## Laminar shear stress versus static culture in human umbilical vein endothelial cells

Human umbilical vein endothelial cells were exposed to steady, one-way laminar shear stress or kept without flow. Proteins were measured in whole-cell lysates by label-free data-independent mass spectrometry. Laminar flow protects the vessel wall, partly by inducing the transcription factors KLF2 and KLF4 and antioxidant genes controlled by NRF2.

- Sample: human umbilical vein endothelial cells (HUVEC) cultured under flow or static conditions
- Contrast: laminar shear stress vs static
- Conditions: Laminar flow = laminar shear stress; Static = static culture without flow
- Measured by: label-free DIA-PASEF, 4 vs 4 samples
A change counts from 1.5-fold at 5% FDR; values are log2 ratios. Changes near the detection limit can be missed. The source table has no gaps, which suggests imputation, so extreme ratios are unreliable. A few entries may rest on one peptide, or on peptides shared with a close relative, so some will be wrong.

Of 5874 proteins tested, 159 were higher and 140 lower in “Laminar flow” than in “Static”.

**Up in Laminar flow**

| Gene | Protein id | Description | Log2 ratio | Consistent replicates |
| --- | --- | --- | --- | --- |
| PI16 | Q6UXB8 | Peptidase inhibitor 16 | +3.8 | 4/4 |
| HMOX1 | P09601 | Heme oxygenase 1 | +3.4 | 4/4 |
| KLF4 | O43474 | Krueppel-like factor 4 | +2.6 | 4/4 |
| LAPTM4A | Q15012 | Lysosomal-associated transmembrane protein 4A | +2.5 | 4/4 |
| PCDH12 | Q9NPG4 | Protocadherin-12 | +2.4 | 4/4 |
| LAPTM5 | Q13571 | Lysosomal-associated transmembrane protein 5 | +2.4 | 4/4 |
| CMKLR1 | Q99788 | Chemerin-like receptor 1 | +2.3 | 4/4 |
| PLVAP | Q9BX97 | Plasmalemma vesicle-associated protein | +2.3 | 4/4 |
| SLCO2A1 | Q92959 | Solute carrier organic anion transporter family member 2A1 | +2.3 | 4/4 |
| CYP1B1 | Q16678 | Cytochrome P450 1B1 | +2.2 | 4/4 |
| NQO1 | P15559 | NAD(P)H dehydrogenase [quinone] 1 | +2.2 | 4/4 |
| PLPP3 | O14495 | Phospholipid phosphatase 3 | +2.1 | 4/4 |
| ADAM19 | Q9H013 | Disintegrin and metalloproteinase domain-containing protein 19 | +2.1 | 4/4 |
| KDM4A | O75164 | Lysine-specific demethylase 4A | +2.1 | 4/4 |
| DPYSL5 | Q9BPU6 | Dihydropyrimidinase-related protein 5 | +2.1 | 4/4 |
| ASS1 | P00966 | Argininosuccinate synthase | +1.9 | 4/4 |
| ADAM15 | Q13444 | Disintegrin and metalloproteinase domain-containing protein 15 | +1.9 | 4/4 |
| CD34 | P28906 | Hematopoietic progenitor cell antigen CD34 | +1.9 | 4/4 |
| HEG1 | Q9ULI3 | Protein HEG homolog 1 | +1.9 | 4/4 |
| PGAP6 | Q9HCN3 | Post-GPI attachment to proteins factor 6 | +1.9 | 4/4 |
| PTGS2 | P35354 | Prostaglandin G/H synthase 2 | +1.8 | 4/4 |
| SLC7A11 | Q9UPY5 | Cystine/glutamate transporter | +1.7 | 4/4 |
| LRP5 | O75197 | Low-density lipoprotein receptor-related protein 5 | +1.7 | 4/4 |
| COL4A1 | P02462 | Collagen alpha-1(IV) chain | +1.7 | 4/4 |
| THBD | P07204 | Thrombomodulin | +1.6 | 4/4 |
| SYNC | Q9H7C4 | Syncoilin | +1.6 | 4/4 |
| ADAMTS1 | Q9UHI8 | A disintegrin and metalloproteinase with thrombospondin motifs 1 | +1.6 | 4/4 |
| LDLR | P01130 | Low-density lipoprotein receptor | +1.6 | 4/4 |
| NHERF2 | Q15599 | Na(+)/H(+) exchange regulatory cofactor NHE-RF2 | +1.6 | 4/4 |
| PALM | O75781 | Paralemmin-1 | +1.6 | 4/4 |
| PODXL | O00592 | Podocalyxin | +1.6 | 4/4 |
| HYAL2 | Q12891 | Hyaluronidase-2 | +1.6 | 4/4 |
| HECW2 | Q9P2P5 | E3 ubiquitin-protein ligase HECW2 | +1.6 | 4/4 |
| FAR1 | Q8WVX9 | Fatty acyl-CoA reductase 1 | +1.6 | 4/4 |
| ALPL | P05186 | Alkaline phosphatase, tissue-nonspecific isozyme | +1.5 | 4/4 |
| NCOR2 | Q9Y618 | Nuclear receptor corepressor 2 | +1.5 | 4/4 |
| NRP2 | O60462 | Neuropilin-2 | +1.5 | 4/4 |
| SIGIRR | Q6IA17 | Single Ig IL-1-related receptor | +1.5 | 4/4 |
| PTPRG | P23470 | Receptor-type tyrosine-protein phosphatase gamma | +1.5 | 4/4 |
| KDR | P35968 | Vascular endothelial growth factor receptor 2 | +1.5 | 4/4 |
| SEC14L1 | Q92503 | SEC14-like protein 1 | +1.5 | 4/4 |
| COL13A1 | Q5TAT6 | Collagen alpha-1(XIII) chain | +1.4 | 4/4 |
| LGALS9 | O00182 | Galectin-9 | +1.4 | 4/4 |
| SLC38A2 | Q96QD8 | Sodium-coupled neutral amino acid symporter 2 | +1.4 | 4/4 |
| GPAT3 | Q53EU6 | Glycerol-3-phosphate acyltransferase 3 | +1.4 | 4/4 |
| NDRG1 | Q92597 | Protein NDRG1 | +1.3 | 4/4 |
| SCD | O00767 | Stearoyl-CoA desaturase | +1.3 | 4/4 |
| CASKIN2 | Q8WXE0 | Caskin-2 | +1.3 | 4/4 |
| LRP10 | Q7Z4F1 | Low-density lipoprotein receptor-related protein 10 | +1.3 | 4/4 |
| CYP1A1 | P04798 | Cytochrome P450 1A1 | +1.3 | 4/4 |
| ITM2B | Q9Y287 | Integral membrane protein 2B | +1.3 | 4/4 |
| NHSL3 | Q9P206 | NHS-like protein 3 | +1.3 | 4/4 |
| EVA1B | Q9NVM1 | Protein eva-1 homolog B | +1.3 | 4/4 |
| SLC4A2 | P04920 | Anion exchange protein 2 | +1.2 | 4/4 |
| EFNB1 | P98172 | Ephrin-B1 | +1.2 | 4/4 |
| TMBIM1 | Q969X1 | Protein lifeguard 3 | +1.2 | 4/4 |
| CALCRL | Q16602 | Calcitonin gene-related peptide type 1 receptor | +1.2 | 4/4 |
| ANPEP | P15144 | Aminopeptidase N | +1.2 | 4/4 |
| TNS2 | Q63HR2 | Tensin-2 | +1.2 | 4/4 |
| COL4A2 | P08572 | Collagen alpha-2(IV) chain | +1.2 | 4/4 |
| SUSD6 | Q92537 | Sushi domain-containing protein 6 | +1.2 | 4/4 |
| UBB/UBC | P0CG47 | Polyubiquitin-B | +1.2 | 4/4 |
| C1QTNF6 | Q9BXI9 | Complement C1q tumor necrosis factor-related protein 6 | +1.2 | 4/4 |
| RNF13 | O43567 | E3 ubiquitin-protein ligase RNF13 | +1.2 | 4/4 |
| PLEKHF1 | Q96S99 | Pleckstrin homology domain-containing family F member 1 | +1.2 | 4/4 |
| PLEKHG5 | O94827 | Pleckstrin homology domain-containing family G member 5 | +1.1 | 4/4 |
| NDRG4 | Q9ULP0 | Protein NDRG4 | +1.1 | 4/4 |
| SERINC1 | Q9NRX5 | Serine incorporator 1 | +1.1 | 4/4 |
| NOS3 | P29474 | Nitric oxide synthase 3 | +1.1 | 4/4 |
| ZHX1 | Q9UKY1 | Zinc fingers and homeoboxes protein 1 | +1.1 | 4/4 |
| AHNAK2 | Q8IVF2 | Protein AHNAK2 | +1.1 | 4/4 |
| TCN2 | P20062 | Transcobalamin-2 | +1.1 | 4/4 |
| EPHB4 | P54760 | Ephrin type-B receptor 4 | +1.1 | 4/4 |
| HSPA12B | Q96MM6 | Heat shock 70 kDa protein 12B | +1.0 | 4/4 |
| IREB2 | P48200 | Iron-responsive element-binding protein 2 | +1.0 | 4/4 |
| TTYH3 | Q9C0H2 | Protein tweety homolog 3 | +1.0 | 4/4 |
| MMP14 | P50281 | Matrix metalloproteinase-14 | +1.0 | 4/4 |
| SYNE3 | Q6ZMZ3 | Nesprin-3 | +1.0 | 4/4 |
| TINAGL1 | Q9GZM7 | Tubulointerstitial nephritis antigen-like | +1.0 | 4/4 |
| ITGB4 | P16144 | Integrin beta-4 | +1.0 | 4/4 |
| CCDC9B | Q6ZUT6 | Coiled-coil domain-containing protein 9B | +1.0 | 4/4 |
| SLC35E4 | Q6ICL7 | Solute carrier family 35 member E4 | +1.0 | 4/4 |
| KIAA1671 | Q9BY89 | Uncharacterized protein KIAA1671 | +1.0 | 4/4 |
| TNFAIP8L3 | Q5GJ75 | Tumor necrosis factor alpha-induced protein 8-like protein 3 | +1.0 | 4/4 |
| ENTPD1 | P49961 | Ectonucleoside triphosphate diphosphohydrolase 1 | +1.0 | 4/4 |
| STIM2 | Q9P246 | Stromal interaction molecule 2 | +1.0 | 4/4 |
| CD58 | P19256 | Lymphocyte function-associated antigen 3 | +1.0 | 4/4 |
| LYN | P07948 | Tyrosine-protein kinase Lyn | +1.0 | 4/4 |
| TNFAIP2 | Q03169 | Tumor necrosis factor alpha-induced protein 2 | +0.9 | 4/4 |
| SPTBN1 | Q01082 | Spectrin beta chain, non-erythrocytic 1 | +0.9 | 4/4 |
| KEAP1 | Q14145 | Kelch-like ECH-associated protein 1 | +0.9 | 4/4 |
| TSC22D1 | Q15714 | TSC22 domain family protein 1 | +0.9 | 4/4 |
| SPTAN1 | Q13813 | Spectrin alpha chain, non-erythrocytic 1 | +0.9 | 4/4 |
| CD63 | P08962 | CD63 antigen | +0.9 | 4/4 |
| TEK | Q02763 | Angiopoietin-1 receptor | +0.9 | 4/4 |
| DAB2IP | Q5VWQ8 | Disabled homolog 2-interacting protein | +0.9 | 4/4 |
| DBN1 | Q16643 | Drebrin | +0.9 | 4/4 |
| VGLL4 | Q14135 | Transcription cofactor vestigial-like protein 4 | +0.9 | 4/4 |
| APOL2 | Q9BQE5 | Apolipoprotein L2 | +0.9 | 4/4 |
| ADGRG1 | Q9Y653 | Adhesion G-protein coupled receptor G1 | +0.9 | 4/4 |
| MEF2A | Q02078 | Myocyte-specific enhancer factor 2A | +0.9 | 4/4 |
| TNS3 | Q68CZ2 | Tensin-3 | +0.9 | 4/4 |
| KLF13 | Q9Y2Y9 | Krueppel-like factor 13 | +0.9 | 4/4 |
| SDCBP | O00560 | Syntenin-1 | +0.9 | 4/4 |
| RNF11 | Q9Y3C5 | RING finger protein 11 | +0.9 | 4/4 |
| TSPAN3 | O60637 | Tetraspanin-3 | +0.8 | 4/4 |
| GCLM | P48507 | Glutamate--cysteine ligase regulatory subunit | +0.8 | 4/4 |
| BMPR2 | Q13873 | Bone morphogenetic protein receptor type-2 | +0.8 | 4/4 |
| DNASE1L1 | P49184 | Deoxyribonuclease-1-like 1 | +0.8 | 4/4 |
| SH3BP2 | P78314 | SH3 domain-binding protein 2 | +0.8 | 4/4 |
| POLR2A | P24928 | DNA-directed RNA polymerase II subunit RPB1 | +0.8 | 4/4 |
| SUN1 | O94901 | SUN domain-containing protein 1 | +0.8 | 4/4 |
| CYBA | P13498 | Cytochrome b-245 light chain | +0.8 | 4/4 |
| IRF2BPL | Q9H1B7 | Probable E3 ubiquitin-protein ligase IRF2BPL | +0.8 | 4/4 |
| PNMA1 | Q8ND90 | Paraneoplastic antigen Ma1 | +0.8 | 4/4 |
| LMO7 | Q8WWI1 | LIM domain only protein 7 | +0.8 | 4/4 |
| C5orf24 | Q7Z6I8 | UPF0461 protein C5orf24 | +0.8 | 4/4 |
| TNS1 | Q9HBL0 | Tensin-1 | +0.8 | 4/4 |
| WLS | Q5T9L3 | Protein wntless homolog | +0.8 | 4/4 |
| TGFBR2 | P37173 | TGF-beta receptor type-2 | +0.8 | 4/4 |
| PHLDB1 | Q86UU1 | Pleckstrin homology-like domain family B member 1 | +0.8 | 4/4 |
| CD276 | Q5ZPR3 | CD276 antigen | +0.8 | 4/4 |
| GLUL | P15104 | Glutamine synthetase | +0.7 | 4/4 |
| ADAMTS7 | Q9UKP4 | A disintegrin and metalloproteinase with thrombospondin motifs 7 | +0.7 | 4/4 |
| ARHGEF15 | O94989 | Rho guanine nucleotide exchange factor 15 | +0.7 | 4/4 |
| SULF1 | Q8IWU6 | Extracellular sulfatase Sulf-1 | +0.7 | 4/4 |
| LMNA | P02545 | Prelamin-A/C | +0.7 | 4/4 |
| CPNE8 | Q86YQ8 | Copine-8 | +0.7 | 4/4 |
| MAX | P61244 | Protein max | +0.7 | 4/4 |
| ALDH1A2 | O94788 | Retinal dehydrogenase 2 | +0.7 | 4/4 |
| HSPA1A/HSPA1B | P0DMV8 | Heat shock 70 kDa protein 1A | +0.7 | 4/4 |
| JAK1 | P23458 | Tyrosine-protein kinase JAK1 | +0.7 | 4/4 |
| ARHGAP31 | Q2M1Z3 | Rho GTPase-activating protein 31 | +0.7 | 4/4 |
| GNG11 | P61952 | Guanine nucleotide-binding protein G(I)/G(S)/G(O) subunit gamma-11 | +0.7 | 4/4 |
| STING1 | Q86WV6 | Stimulator of interferon genes protein | +0.7 | 4/4 |
| TAMALIN | Q7Z6J2 | Protein TAMALIN | +0.7 | 4/4 |
| FAR2 | Q96K12 | Fatty acyl-CoA reductase 2 | +0.7 | 4/4 |
| BCL9L | Q86UU0 | B-cell CLL/lymphoma 9-like protein | +0.7 | 4/4 |
| SYNM | O15061 | Synemin | +0.7 | 4/4 |
| SHANK3 | Q9BYB0 | SH3 and multiple ankyrin repeat domains protein 3 | +0.7 | 4/4 |
| AHNAK | Q09666 | Neuroblast differentiation-associated protein AHNAK | +0.7 | 4/4 |
| MAP7D1 | Q3KQU3 | MAP7 domain-containing protein 1 | +0.7 | 4/4 |
| ABI3 | Q9P2A4 | ABI gene family member 3 | +0.7 | 4/4 |
| KCTD12 | Q96CX2 | BTB/POZ domain-containing protein KCTD12 | +0.7 | 4/4 |
| STOM | P27105 | Stomatin | +0.7 | 4/4 |
| SH3KBP1 | Q96B97 | SH3 domain-containing kinase-binding protein 1 | +0.7 | 4/4 |
| SHE | Q5VZ18 | SH2 domain-containing adapter protein E | +0.7 | 4/4 |
| GYG1 | P46976 | Glycogenin-1 | +0.7 | 4/4 |
| SYNPO | Q8N3V7 | Synaptopodin | +0.6 | 4/4 |
| MMP1 | P03956 | Interstitial collagenase | +0.6 | 4/4 |
| SLC27A3 | Q5K4L6 | Long-chain fatty acid transport protein 3 | +0.6 | 4/4 |
| YPEL5 | P62699 | Protein yippee-like 5 | +0.6 | 4/4 |
| SPAG9 | O60271 | C-Jun-amino-terminal kinase-interacting protein 4 | +0.6 | 4/4 |
| G6PD | P11413 | Glucose-6-phosphate 1-dehydrogenase | +0.6 | 4/4 |
| ACTN4 | O43707 | Alpha-actinin-4 | +0.6 | 4/4 |
| PROCR | Q9UNN8 | Endothelial protein C receptor | +0.6 | 4/4 |
| RAB31 | Q13636 | Ras-related protein Rab-31 | +0.6 | 4/4 |
| SOAT1 | P35610 | Sterol O-acyltransferase 1 | +0.6 | 4/4 |
| PLSCR3 | Q9NRY6 | Phospholipid scramblase 3 | +0.6 | 4/4 |

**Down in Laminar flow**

| Gene | Accession | Name | Log2 ratio | Consistent replicates |
| --- | --- | --- | --- | --- |
| RPLP1 | P05386 | Large ribosomal subunit protein P1 | -3.0 | 4/4 |
| IL33 | O95760 | Interleukin-33 | -2.9 | 4/4 |
| THBS1 | P07996 | Thrombospondin-1 | -2.8 | 4/4 |
| CCN1 | O00622 | CCN family member 1 | -2.8 | 4/4 |
| SOX18 | P35713 | Transcription factor SOX-18 | -2.2 | 4/4 |
| USP11 | P51784 | Ubiquitin carboxyl-terminal hydrolase 11 | -2.1 | 4/4 |
| LOX | P28300 | Protein-lysine 6-oxidase | -2.0 | 4/4 |
| P4HA3 | Q7Z4N8 | Prolyl 4-hydroxylase subunit alpha-3 | -2.0 | 4/4 |
| COL12A1 | Q99715 | Collagen alpha-1(XII) chain | -1.9 | 4/4 |
| CXCR4 | P61073 | C-X-C chemokine receptor type 4 | -1.9 | 4/4 |
| PPAT | Q06203 | Amidophosphoribosyltransferase | -1.8 | 4/4 |
| MGP | P08493 | Matrix Gla protein | -1.7 | 4/4 |
| CLDN11 | O75508 | Claudin-11 | -1.7 | 4/4 |
| MPV17 | P39210 | Mitochondrial inner membrane protein Mpv17 | -1.6 | 4/4 |
| ANGPTL4 | Q9BY76 | Angiopoietin-related protein 4 | -1.6 | 4/4 |
| PTPRF | P10586 | Receptor-type tyrosine-protein phosphatase F | -1.5 | 4/4 |
| RGCC | Q9H4X1 | Regulator of cell cycle RGCC | -1.5 | 4/4 |
| GCA | P28676 | Grancalcin | -1.5 | 4/4 |
| DKK3 | Q9UBP4 | Dickkopf-related protein 3 | -1.4 | 4/4 |
| SEMA6B | Q9H3T3 | Semaphorin-6B | -1.4 | 4/4 |
| KRTCAP2 | Q8N6L1 | Dolichyl-diphosphooligosaccharide--protein glycosyltransferase subunit KCP2 | -1.4 | 4/4 |
| PROS1 | P07225 | Vitamin K-dependent protein S | -1.4 | 4/4 |
| GSTM1 | P09488 | Glutathione S-transferase Mu 1 | -1.4 | 4/4 |
| SRPX | P78539 | Sushi repeat-containing protein SRPX | -1.4 | 4/4 |
| WBP4 | O75554 | WW domain-binding protein 4 | -1.3 | 4/4 |
| ACAD10 | Q6JQN1 | Acyl-CoA dehydrogenase family member 10 | -1.3 | 4/4 |
| CTHRC1 | Q96CG8 | Collagen triple helix repeat-containing protein 1 | -1.3 | 4/4 |
| FADS3 | Q9Y5Q0 | Fatty acid desaturase 3 | -1.3 | 4/4 |
| DERPC | P0CG12 | Decreased expression in renal and prostate cancer protein | -1.3 | 4/4 |
| CTNNAL1 | Q9UBT7 | Alpha-catulin | -1.2 | 4/4 |
| DUSP6 | Q16828 | Dual specificity protein phosphatase 6 | -1.2 | 4/4 |
| CYP27A1 | Q02318 | Sterol 26-hydroxylase, mitochondrial | -1.2 | 4/4 |
| TMEM14C | Q9P0S9 | Transmembrane protein 14C | -1.2 | 4/4 |
| TRMT5 | Q32P41 | tRNA (guanine(37)-N(1))-methyltransferase | -1.2 | 4/4 |
| TNFSF4 | P23510 | Tumor necrosis factor ligand superfamily member 4 | -1.2 | 4/4 |
| SLC43A3 | Q8NBI5 | Equilibrative nucleobase transporter 1 | -1.2 | 4/4 |
| CCM2 | Q9BSQ5 | Cerebral cavernous malformations 2 protein | -1.2 | 4/4 |
| ORC5 | O43913 | Origin recognition complex subunit 5 | -1.2 | 4/4 |
| B4GAT1 | O43505 | Beta-1,4-glucuronyltransferase 1 | -1.2 | 4/4 |
| CISD1 | Q9NZ45 | CDGSH iron-sulfur domain-containing protein 1 | -1.2 | 4/4 |
| CD274 | Q9NZQ7 | Programmed cell death 1 ligand 1 | -1.1 | 4/4 |
| CUL7 | Q14999 | Cullin-7 | -1.1 | 4/4 |
| FRMD6 | Q96NE9 | FERM domain-containing protein 6 | -1.1 | 4/4 |
| GDF15 | Q99988 | Growth/differentiation factor 15 | -1.1 | 4/4 |
| ZNF22 | P17026 | Zinc finger protein 22 | -1.1 | 4/4 |
| STEAP3 | Q658P3 | Metalloreductase STEAP3 | -1.1 | 4/4 |
| TFPI | P10646 | Tissue factor pathway inhibitor | -1.1 | 4/4 |
| ERI1 | Q8IV48 | 3'-5' exoribonuclease 1 | -1.0 | 4/4 |
| PMF1 | Q6P1K2 | Polyamine-modulated factor 1 | -1.0 | 4/4 |
| LOXL2 | Q9Y4K0 | Lysyl oxidase homolog 2 | -1.0 | 4/4 |
| FBXO22 | Q8NEZ5 | F-box only protein 22 | -1.0 | 4/4 |
| SDHB | P21912 | Succinate dehydrogenase [ubiquinone] iron-sulfur subunit, mitochondrial | -1.0 | 4/4 |
| COLEC12 | Q5KU26 | Collectin-12 | -1.0 | 4/4 |
| NDC80 | O14777 | Kinetochore protein NDC80 homolog | -1.0 | 4/4 |
| ANGPT2 | O15123 | Angiopoietin-2 | -1.0 | 4/4 |
| FBLN1 | P23142 | Fibulin-1 | -1.0 | 4/4 |
| CRYBG1 | Q9Y4K1 | Beta/gamma crystallin domain-containing protein 1 | -1.0 | 4/4 |
| GET1 | O00258 | Guided entry of tail-anchored proteins factor 1 | -1.0 | 4/4 |
| CARD16 | Q5EG05 | Caspase recruitment domain-containing protein 16 | -1.0 | 4/4 |
| AXL | P30530 | Tyrosine-protein kinase receptor UFO | -1.0 | 4/4 |
| RASSF2 | P50749 | Ras association domain-containing protein 2 | -1.0 | 4/4 |
| CLU | P10909 | Clusterin | -0.9 | 4/4 |
| EGLN1 | Q9GZT9 | Egl nine homolog 1 | -0.9 | 4/4 |
| PLSCR4 | Q9NRQ2 | Phospholipid scramblase 4 | -0.9 | 4/4 |
| SDHD | O14521 | Succinate dehydrogenase [ubiquinone] cytochrome b small subunit, mitochondrial | -0.9 | 4/4 |
| PTGFRN | Q9P2B2 | Prostaglandin F2 receptor negative regulator | -0.9 | 4/4 |
| STARD13 | Q9Y3M8 | StAR-related lipid transfer protein 13 | -0.9 | 4/4 |
| CNTNAP3 | Q9BZ76 | Contactin-associated protein-like 3 | -0.9 | 4/4 |
| LTBP1 | Q14766 | Latent-transforming growth factor beta-binding protein 1 | -0.9 | 4/4 |
| CLDN5 | O00501 | Claudin-5 | -0.9 | 4/4 |
| ARG2 | P78540 | Arginase-2, mitochondrial | -0.9 | 4/4 |
| NOL8 | Q76FK4 | Nucleolar protein 8 | -0.9 | 4/4 |
| GLT8D1 | Q68CQ7 | Glycosyltransferase 8 domain-containing protein 1 | -0.9 | 4/4 |
| PPP3R1 | P63098 | Calcineurin subunit B type 1 | -0.9 | 4/4 |
| CYBRD1 | Q53TN4 | Plasma membrane ascorbate-dependent reductase CYBRD1 | -0.8 | 4/4 |
| KYAT1 | Q16773 | Kynurenine--oxoglutarate transaminase 1 | -0.8 | 4/4 |
| TDP2 | O95551 | Tyrosyl-DNA phosphodiesterase 2 | -0.8 | 4/4 |
| GIMAP8 | Q8ND71 | GTPase IMAP family member 8 | -0.8 | 4/4 |
| CYB5R2 | Q6BCY4 | NADH-cytochrome b5 reductase 2 | -0.8 | 4/4 |
| IVNS1ABP | Q9Y6Y0 | Influenza virus NS1A-binding protein | -0.8 | 4/4 |
| LSM1 | O15116 | U6 snRNA-associated Sm-like protein LSm1 | -0.8 | 4/4 |
| RTN2 | O75298 | Reticulon-2 | -0.8 | 4/4 |
| AGFG2 | O95081 | Arf-GAP domain and FG repeat-containing protein 2 | -0.8 | 4/4 |
| MAP3K20 | Q9NYL2 | Mitogen-activated protein kinase kinase kinase 20 | -0.8 | 4/4 |
| NFIB | O00712 | Nuclear factor 1 B-type | -0.8 | 4/4 |
| FECH | P22830 | Ferrochelatase, mitochondrial | -0.8 | 4/4 |
| NGLY1 | Q96IV0 | Peptide-N(4)-(N-acetyl-beta-glucosaminyl)asparagine amidase | -0.8 | 4/4 |
| ATM | Q13315 | Serine-protein kinase ATM | -0.8 | 4/4 |
| PCDH10 | Q9P2E7 | Protocadherin-10 | -0.8 | 4/4 |
| TUBB4A | P04350 | Tubulin beta-4A chain | -0.8 | 4/4 |
| NLRX1 | Q86UT6 | NLR family member X1 | -0.8 | 4/4 |
| TPM1 | P09493 | Tropomyosin alpha-1 chain | -0.8 | 4/4 |
| COL18A1 | P39060 | Collagen alpha-1(XVIII) chain | -0.8 | 4/4 |
| MMRN1 | Q13201 | Multimerin-1 | -0.8 | 4/4 |
| ERCC5 | P28715 | DNA excision repair protein ERCC-5 | -0.8 | 4/4 |
| TGFB1I1 | O43294 | Transforming growth factor beta-1-induced transcript 1 protein | -0.8 | 4/4 |
| CMC2 | Q9NRP2 | COX assembly mitochondrial protein 2 homolog | -0.8 | 4/4 |
| RFC2 | P35250 | Replication factor C subunit 2 | -0.7 | 4/4 |
| ARHGAP29 | Q52LW3 | Rho GTPase-activating protein 29 | -0.7 | 4/4 |
| ENOPH1 | Q9UHY7 | Enolase-phosphatase E1 | -0.7 | 4/4 |
| VMA12 | Q8N511 | Vacuolar ATPase assembly protein VMA12 | -0.7 | 4/4 |
| ELP3 | Q9H9T3 | Elongator complex protein 3 | -0.7 | 4/4 |
| SERPINE1 | P05121 | Plasminogen activator inhibitor 1 | -0.7 | 4/4 |
| SDHA | P31040 | Succinate dehydrogenase [ubiquinone] flavoprotein subunit, mitochondrial | -0.7 | 4/4 |
| GGCX | P38435 | Vitamin K-dependent gamma-carboxylase | -0.7 | 4/4 |
| FOXO1 | Q12778 | Forkhead box protein O1 | -0.7 | 4/4 |
| CAV2 | P51636 | Caveolin-2 | -0.7 | 4/4 |
| EPS8 | Q12929 | Epidermal growth factor receptor kinase substrate 8 | -0.7 | 4/4 |
| PLOD2 | O00469 | Procollagen-lysine,2-oxoglutarate 5-dioxygenase 2 | -0.7 | 4/4 |
| CHCHD6 | Q9BRQ6 | MICOS complex subunit MIC25 | -0.7 | 4/4 |
| FCGRT | P55899 | IgG receptor FcRn large subunit p51 | -0.7 | 4/4 |
| LAMA4 | Q16363 | Laminin subunit alpha-4 | -0.7 | 4/4 |
| ZFP36L2 | P47974 | mRNA decay activator protein ZFP36L2 | -0.7 | 4/4 |
| ABI2 | Q9NYB9 | Abl interactor 2 | -0.7 | 4/4 |
| DAP | P51397 | Death-associated protein 1 | -0.7 | 4/4 |
| ADI1 | Q9BV57 | Acireductone dioxygenase | -0.7 | 4/4 |
| SPHK1 | Q9NYA1 | Sphingosine kinase 1 | -0.7 | 4/4 |
| MTIF2 | P46199 | Translation initiation factor IF-2, mitochondrial | -0.7 | 4/4 |
| MRPS33 | Q9Y291 | Small ribosomal subunit protein mS33 | -0.7 | 4/4 |
| XPA | P23025 | DNA repair protein complementing XP-A cells | -0.6 | 4/4 |
| FMNL2 | Q96PY5 | Formin-like protein 2 | -0.6 | 4/4 |
| SCRN2 | Q96FV2 | Secernin-2 | -0.6 | 4/4 |
| MTFR1L | Q9H019 | Mitochondrial fission regulator 1-like | -0.6 | 4/4 |
| PPT1 | P50897 | Palmitoyl-protein thioesterase 1 | -0.6 | 4/4 |
| CTU1 | Q7Z7A3 | Cytoplasmic tRNA 2-thiolation protein 1 | -0.6 | 4/4 |
| ELP2 | Q6IA86 | Elongator complex protein 2 | -0.6 | 4/4 |
| QSOX1 | O00391 | Sulfhydryl oxidase 1 | -0.6 | 4/4 |
| ELAPOR2 | A8MWY0 | Endosome/lysosome-associated apoptosis and autophagy regulator family member 2 | -0.6 | 4/4 |
| GPR89A/GPR89B | B7ZAQ6 | Golgi pH regulator A | -0.6 | 4/4 |
| GRK6 | P43250 | G protein-coupled receptor kinase 6 | -0.6 | 4/4 |
| HAUS6 | Q7Z4H7 | HAUS augmin-like complex subunit 6 | -0.6 | 4/4 |
| CHST14 | Q8NCH0 | Carbohydrate sulfotransferase 14 | -0.6 | 4/4 |
| CYRIA | Q9H0Q0 | CYFIP-related Rac1 interactor A | -0.6 | 4/4 |
| SURF1 | Q15526 | Surfeit locus protein 1 | -0.6 | 4/4 |
| ALKBH5 | Q6P6C2 | RNA demethylase ALKBH5 | -0.6 | 4/4 |
| MPG | P29372 | DNA-3-methyladenine glycosylase | -0.6 | 4/4 |
| LSM7 | Q9UK45 | U6 snRNA-associated Sm-like protein LSm7 | -0.6 | 4/4 |
| ASAH1 | Q13510 | Acid ceramidase | -0.6 | 4/4 |
| LAMC1 | P11047 | Laminin subunit gamma-1 | -0.6 | 4/4 |
| PIP4K2C | Q8TBX8 | Phosphatidylinositol 5-phosphate 4-kinase type-2 gamma | -0.6 | 4/4 |

KLF4 rises along with surface proteins it is linked to, such as PI16, CD34, HEG1 and thrombomodulin. Heme oxygenase 1, NQO1 and the cystine transporter SLC7A11, all targets of the antioxidant regulator NRF2, also increase. The flow-repressed matricellular proteins thrombospondin-1 and CCN1 fall, as do interleukin-33, CXCR4 and several collagen-related proteins (LOX, P4HA3, COL12A1).